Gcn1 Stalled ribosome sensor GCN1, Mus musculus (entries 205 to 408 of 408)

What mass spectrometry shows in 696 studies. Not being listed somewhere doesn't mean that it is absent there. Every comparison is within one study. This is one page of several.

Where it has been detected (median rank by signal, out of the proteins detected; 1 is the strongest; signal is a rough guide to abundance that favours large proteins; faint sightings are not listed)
late 1-cell embryo	rank 1500 of 5200 (2 studies, 1400 to 1600)
cortex	rank 1500 of 5400 (2 studies, 1400 to 1700)
jejunum	rank 1500 of 5400 (3 studies, 1500 to 1900)
skin	rank 1100 of 2700 (3 studies, 1100 to 1300)
monocytic MDSCs	rank 940 of 1900 (1 study)
late 2-cell embryo	rank 1600 of 5200 (2 studies, 1300 to 1800)
spleen T cells	rank 1300 of 3300 (1 study)
striatum	rank 1600 of 5700 (7 studies, 360 to 3400)
lineage-negative bone marrow cells	rank 1400 of 4000 (1 study)
heart	rank 1500 of 4500 (20 studies, middle half 820 to 2400)
bone marrow neutrophils	rank 1400 of 4000 (3 studies, 640 to 2200)
brainstem	rank 1500 of 5000 (2 studies, 1100 to 2000)
MII oocytes	rank 1600 of 5200 (2 studies, 1500 to 1700)
activated T cells	rank 1100 of 2300 (1 study)
synovial fluid cells	rank 1200 of 3100 (1 study)
paw skin	rank 1900 of 6900 (2 studies)
C2C12 myotubes	rank 1400 of 3700 (4 studies, 1300 to 2200)
blood plasma	rank 1100 of 2400 (1 study)
neuroblastoma tumor	rank 2000 of 8200 (2 studies, 710 to 3400)
bone marrow-derived macrophages	rank 1600 of 5100 (11 studies, middle half 920 to 1600)
dorsal root ganglion macrophages	rank 970 of 1900 (1 study)
right atrium	rank 1700 of 5500 (2 studies, 1500 to 1900)
Hoxb8-FL cells	rank 1200 of 2600 (1 study)
thoracic aorta	rank 2000 of 7900 (1 study)
forearm bone	rank 1800 of 6400 (1 study)
small intestine	rank 1800 of 6000 (2 studies, 1300 to 2300)
full-grown oocytes	rank 1300 of 3200 (2 studies, 1200 to 1400)
brown adipose tissue	rank 1600 of 4700 (8 studies, middle half 1400 to 2200)
GT1-7 cells	rank 1400 of 3700 (1 study)
hippocampus	rank 1600 of 4800 (31 studies, middle half 1200 to 2200)
left atrium	rank 1700 of 5300 (2 studies, 1400 to 2000)
Hoxb8-derived neutrophils	rank 1500 of 3900 (1 study)
neural retina	rank 1900 of 6200 (2 studies, 1800 to 2000)
RIL-175 cells	rank 1000 of 1900 (1 study)
femur	rank 1900 of 6200 (1 study)
intestinal epithelial cells	rank 2100 of 7300 (1 study)
medial prefrontal cortex	rank 1200 of 2400 (1 study)
tibialis anterior muscle	rank 1400 of 3000 (1 study)
pelvis	rank 1900 of 6100 (1 study)
mixed forebrain culture	rank 1400 of 3300 (1 study)
3T3-L1 adipocytes	rank 1400 of 3000 (1 study)
fetal liver HSPCs	rank 1500 of 3800 (1 study)
ventral tegmental area	rank 1400 of 3200 (1 study)
cultured microglia	rank 2100 of 7000 (1 study)
small intestine epithelium	rank 1700 of 4200 (2 studies, 1400 to 1900)
J774A.1 cells	rank 2000 of 5900 (1 study)
large intestine	rank 2200 of 7300 (1 study)
primary hepatocytes	rank 1800 of 4900 (2 studies, 1300 to 2300)
corpus callosum	rank 1900 of 5100 (2 studies, 1300 to 2400)
hippocampal CA pyramidal cell layer	rank 1600 of 3800 (1 study)
inhibitory forebrain neurons	rank 1600 of 3800 (1 study)
mast cells	rank 2100 of 6600 (1 study)
cerebrospinal fluid	rank 1400 of 2800 (1 study)
astrocytes	rank 2200 of 6800 (2 studies, 1100 to 3300)
epididymal white adipose tissue	rank 1800 of 4800 (5 studies, 490 to 2300)
lymph node fibroblastic reticular cells	rank 1400 of 2800 (1 study)
skeletal muscle	rank 1700 of 3800 (9 studies, middle half 1500 to 2200)
dentate gyrus granule cell layer	rank 1700 of 3700 (1 study)
calvaria	rank 1800 of 4600 (1 study)
lens fiber cells	rank 1300 of 2300 (1 study)
Hoxb8-derived macrophages	rank 2000 of 5100 (2 studies, 1800 to 2200)
cerebral cortex	rank 1900 of 5000 (13 studies, middle half 1100 to 2500)
retina	rank 2200 of 6100 (5 studies, 670 to 4800)
hypothalamus	rank 2200 of 6000 (7 studies, 590 to 2500)
soleus muscle	rank 2000 of 4900 (4 studies, 1300 to 2100)
gonadal white adipocytes	rank 2400 of 7600 (1 study)
marginal zone B cells	rank 2000 of 4900 (1 study)
splenic marginal zone B cells	rank 2000 of 4900 (1 study)
quadriceps muscle	rank 1900 of 4200 (2 studies, 1700 to 2000)
C2C12 myoblasts	rank 1200 of 1700 (1 study)
right ventricle	rank 2100 of 4900 (3 studies, 1600 to 2300)
gonadal adipose tissue	rank 2300 of 6400 (1 study)
brain endothelial cells	rank 1900 of 4300 (5 studies, 1200 to 2600)
left ventricle	rank 2100 of 4800 (5 studies, 1300 to 2800)
bone marrow-derived macrophages (Mus musculus with Mycobacterium avium)	rank 1400 of 2100 (1 study)
abscess interface (Mus musculus with Staphylococcus aureus)	rank 1400 of 2200 (1 study)
gastrocnemius muscle	rank 2100 of 4700 (2 studies, 1500 to 2600)
cortical thymic epithelial cells	rank 1600 of 2900 (1 study)
adipose tissue	rank 2500 of 6500 (1 study)
dentate gyrus	rank 1900 of 3800 (2 studies, 1800 to 1900)
subcutaneous white adipose tissue	rank 2400 of 6100 (3 studies, 1800 to 2500)
kidney (Mus musculus with Mouse kidney parvovirus)	rank 1400 of 2100 (1 study)
bone marrow-derived dendritic cells	rank 1700 of 2900 (2 studies, 1600 to 1800)
aorta	rank 2200 of 4400 (3 studies, 1800 to 2400)
cortical GFP-negative cells	rank 2100 of 3900 (2 studies, 1300 to 2800)
sciatic nerve	rank 2700 of 6400 (5 studies, 610 to 3000)
nucleus accumbens	rank 2500 of 5400 (1 study)
bone marrow-derived dendritic cells (Mus musculus with Murine coronavirus)	rank 1800 of 2600 (1 study)
peritoneal macrophages	rank 2900 of 6800 (1 study)
cerebellum	rank 2700 of 6000 (7 studies, 1300 to 3900)
cultured hippocampal neurons	rank 2400 of 4400 (1 study)
spinal cord	rank 2200 of 3300 (3 studies, 820 to 3100)
liver-recruited macrophages	rank 2900 of 4600 (1 study)
splenic red pulp macrophages	rank 3600 of 6400 (1 study)
nucleus pulposus	rank 2900 of 4300 (1 study)

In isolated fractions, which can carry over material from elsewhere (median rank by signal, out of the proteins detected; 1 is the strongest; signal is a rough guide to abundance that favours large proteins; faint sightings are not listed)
J774 macrophages, light membranes	rank 80 of 3100 (1 study)
E0771 LM2 cells, plasma membrane	rank 90 of 3300 (1 study)
tail tendon, soluble fraction	rank 83 of 2600 (1 study)
cultured cancer cell lines, extracellular vesicles	rank 63 of 1400 (1 study)
cancer-associated fibroblasts, culture medium	rank 120 of 3400 (1 study)
primary myoblasts, cytoplasm	rank 140 of 3800 (1 study)
M1 myeloid leukemia cells, cell surface	rank 70 of 800 (1 study)
pancreas, soluble fraction	rank 200 of 4000 (1 study)
gastrocnemius muscle, soluble fraction	rank 250 of 4300 (1 study)
MH-S cells, extracellular vesicles	rank 250 of 4300 (1 study)
stem cells, chromatin	rank 300 of 4600 (1 study)
liver, post-nuclear supernatant	rank 290 of 3800 (1 study)
neocortex, 80S ribosomes	rank 250 of 2200 (1 study)
embryonic fibroblasts, membranes	rank 330 of 3700 (1 study)
epiblast stem cells, chromatin	rank 340 of 4000 (1 study)
T-cell blasts, exosomes	rank 300 of 3100 (1 study)
brain endothelial cells, extracellular vesicles	rank 430 of 4900 (1 study)
intestinal organoids, mitochondria	rank 320 of 2700 (1 study)
TKE2 cells, extracellular vesicles	rank 220 of 1200 (1 study)
dermal microvascular endothelial cells, extracellular vesicles	rank 370 of 3300 (1 study)
cerebral cortex, synaptoneurosomes	rank 620 of 8600 (1 study)
bone marrow-derived macrophages, extracellular vesicles	rank 200 of 830 (1 study)
SCLC cells, extracellular vesicles	rank 380 of 2300 (1 study)
embryonic stem cells, cytosol	rank 460 of 3300 (1 study)
pluripotent stem cells, chromatin	rank 600 of 5600 (1 study)
C2C12 cells, cytoplasm	rank 700 of 6900 (1 study)
embryonic stem cells, nucleus	rank 540 of 4200 (3 studies, 120 to 1800)
frontal cortex, synaptosomes	rank 460 of 3000 (1 study)
liver, cytoplasm	rank 710 of 6600 (1 study)
embryonic stem cells, mitotic chromosomes	rank 500 of 3100 (1 study)
T-cell blasts, T-cell immunological synaptosomes	rank 550 of 3300 (1 study)
striatum, synaptic membranes	rank 540 of 3000 (1 study)
brain, membranes	rank 640 of 3900 (1 study)
heart, membranes	rank 730 of 4900 (1 study)
early differentiated embryonic stem cells, chromatin	rank 690 of 4200 (1 study)
liver, extracellular matrix	rank 570 of 2800 (1 study)
brown adipose tissue, mitochondria	rank 720 of 4300 (1 study)
4T1 cells, small extracellular vesicles	rank 640 of 3300 (2 studies, 78 to 1200)
iKras PDAC cells, OOPS organic phase	rank 610 of 2800 (1 study)
astrocytes, culture medium	rank 710 of 3400 (1 study)
small intestinal epithelial cells, cytosol	rank 920 of 4900 (1 study)
brown adipocytes, mitochondria	rank 740 of 3200 (1 study)
iKras PDAC cells, RNA-bound proteins (OOPS interface)	rank 690 of 2600 (1 study)
inferior colliculus, synaptosome-enriched P2 fraction	rank 930 of 4700 (1 study)
liver, nuclear extract	rank 1200 of 6500 (1 study)
bone marrow, cytoplasm	rank 1300 of 7300 (1 study)
gonadal white adipocytes, culture medium	rank 1300 of 6900 (1 study)
retina, membranes	rank 1000 of 4200 (1 study)
hepatic stellate cells, cytosol	rank 880 of 3100 (1 study)
brain, nucleus	rank 910 of 3100 (1 study)
cerebral cortex, synaptosomes	rank 1100 of 4800 (1 study)
hippocampus, synaptosomes	rank 1200 of 4800 (1 study)
mesothelial cells, cytosol	rank 1200 of 4200 (1 study)
lung, nuclear extract	rank 2000 of 7400 (1 study)
bone marrow, membranes	rank 2300 of 8500 (1 study)
cerebral cortex, cytosol	rank 2400 of 8200 (1 study)

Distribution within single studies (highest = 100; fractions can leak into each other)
liver 100, kidney 65, brain 50
spleen 100, thymus 78
blastocyst 100, morula 54, 8-cell embryo 48, MII oocytes 38, down to 4-cell embryo 33
liver 100, kidney 78, brain 54
bone marrow 100, spleen 89, stomach 88, small intestine 86, down to skeletal muscle 23
fractions of neural stem cells: cytosol 100, whole 83, nucleus 47
fractions of 4T1 cells: blebbisomes 100, large extracellular vesicles 94, small extracellular vesicles 61, 2800 g pellet 21, down to motile vesicles 10

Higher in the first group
LPS + IL-4 stimulation vs naive — primary B cells from mouse lymph nodes, activated in culture — 2.2× (n=3)
activated vs naive — primary B cells from mouse lymph nodes — 2.6× (n=3)
LPS and IL-4 (24 h) vs naive — CD19+ B cells sorted from lymph nodes of adult C57BL/6 mice — 1.8× (n=3)
anti-CD40 + IL-4 (40 h) vs naive — B cells purified from lymph nodes of adult C57BL/6 mice — 1.6× (n=3)
anti-IgM (40 h) vs naive — B cells purified from lymph nodes of adult C57BL/6 mice — 2× (n=3)
anti-IgM + anti-CD40 (40 h) vs naive — B cells purified from lymph nodes of adult C57BL/6 mice — 2.1× (n=3)
anti-IgM + anti-CD40 + IL-4 (40 h) vs naive — B cells purified from lymph nodes of adult C57BL/6 mice — 2.1× (n=3)
anti-IgM + IL-4 (40 h) vs naive — B cells purified from lymph nodes of adult C57BL/6 mice — 1.9× (n=3)
blastocyst vs full-grown oocyte — blastocysts from C57BL/6J female x PWK/PhJ male mice, cultured in vitro from 8-cell embryos vs full-grown oocytes of C57BL/6J female mice — 2.3× (n=2)
CD3/CD28 stimulation for 48 h vs not stimulated, Foxk1 knockout — CD8+ T cells from wild-type mice — 1.9× (n=4)
p62 T352A knock-in vs p62 wild type, both with hepatocyte Atg7 knockout — cytoplasmic fraction of livers from 3-month-old C57BL/6 mice — 1.6×
Neisseria OMVs (50 µg/mL, 24 h) vs PBS — mouse macrophages in culture — 1.6× (n=3)
4F mini-oocytes (day 21) vs in vivo fully grown oocytes — oocyte-like cells (mini-oocytes) induced in culture from mouse embryonic stem cells vs fully grown oocytes collected from ovaries of mice — 3.1× (n=3)
8F mini-oocytes (day 21) vs in vivo fully grown oocytes — oocyte-like cells (mini-oocytes) induced in culture from mouse embryonic stem cells vs fully grown oocytes collected from ovaries of mice — 2.8× (n=3)
morula vs 8-cell embryo — mouse oocytes and pre-implantation embryos, zona pellucida removed — 2.7× (n=2)
24 h activation with anti-CD3/CD28 vs resting, young mice — naive CD4+ T cells purified from spleens of mice — 2.1× (n=3)
cycloheximide vs control — mouse NIH/3T3 fibroblasts — 2.1× (n=4)
24 h 2D culture of primary hepatocytes vs whole liver — primary hepatocytes isolated from liver of adult male C57BL/6NTac mice and 2D-cultured vs liver of adult male C57BL/6NTac mice — 2× (n=8)
smooth muscle-specific LRP1 knockout vs wild type — superior mesenteric artery of 14-week-old mice — 2.6× (n=4)

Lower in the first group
rapamycin vs no rapamycin, both with anti-IgM + anti-CD40 + IL-4 — primary B cells from mouse lymph nodes, activated in culture — 1.7× (n=3)
4 weeks vs 1 week of age — brain of C57BL/6J mice — 1.7× (n=9)
high-fat diet vs normal chow diet — interscapular brown adipose tissue of mice — 1.3× (n=4)
12 weeks high-fat diet vs chow diet, in wild type — brown adipose tissue of mice — 1.6× (n=4)
Acly shRNA knockdown vs control — mouse C3H10T1/2 cells — 1.6× (n=3)
RAPIDASH eluate vs sucrose cushion pellet — ribosome-associated proteins enriched by RAPIDASH from mouse E14 embryonic stem cells vs ribosome-containing sucrose cushion pellet from mouse E14 embryonic stem cells — 1.5× (n=3)
hepatocyte-specific Atg7 knockout vs control — cytoplasmic fraction of livers from 3-month-old C57BL/6 mice — 1.6×
long-acting glucagon analogue vs vehicle, chow diet — liver of mice — 1.7× (n=4)
valinomycin with oleic acid vs valinomycin alone — mouse NIH-3T3 fibroblasts — 2× (n=3)
postnatal day 15 vs day 10 — oocytes isolated from mouse ovaries — 1.9× (n=6)
14-week-old vs 4-week-old females — sciatic nerve of C57BL/6J mice — 1.6× (n=3)

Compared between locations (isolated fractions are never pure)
big EVs vs small EVs — Mus musculus 4T1 cells — 52× lower (n=3)
MoVes vs small EVs — extracellular vesicles from mouse 4T1 breast cancer cells — 5.3× lower (n=3)
MoVes vs large EVs — extracellular vesicles from mouse 4T1 breast cancer cells — 10× lower (n=3)
GFP-positive interneurons vs GFP-negative cells, both sham — Mus musculus — 1.8× higher (n=6)
crypt region (Paneth cell-enriched) vs smooth muscle — laser-capture microdissected regions of mouse small intestine — 3× higher (n=3)
kidney vs brain — Mus musculus — 1.4× higher (n=2)
kidney vs liver, ZT4 — Mus musculus nuclear extract — 2.6× lower (n=3)
kidney vs liver, ZT7 — Mus musculus nuclear extract — 2.5× lower (n=3)
liver vs brain — Mus musculus — 2× higher (n=2)
liver vs brain — Mus musculus — 1.8× higher (n=2)
lung vs liver, ZT7 — Mus musculus nuclear extract — 3.6× lower (n=3)
nucleus vs whole cell input — mouse neural stem cells — 1.7× lower (n=4)
nucleus vs cytosol — mouse neural stem cells — 2.2× lower (n=4)
exosomes vs parental cell lysate — Mus musculus T-cell blasts — 4× higher (n=3)
TIS vs parental cell lysate — Mus musculus T-cell blasts — 2.6× higher (n=3)

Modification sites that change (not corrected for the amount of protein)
S937 phosphorylation (E9PVA8): human ULK1 re-expression vs vector control, both starved in HBSS — ULK1/ULK2 double knockout mouse embryonic fibroblasts — 5× higher (n=5)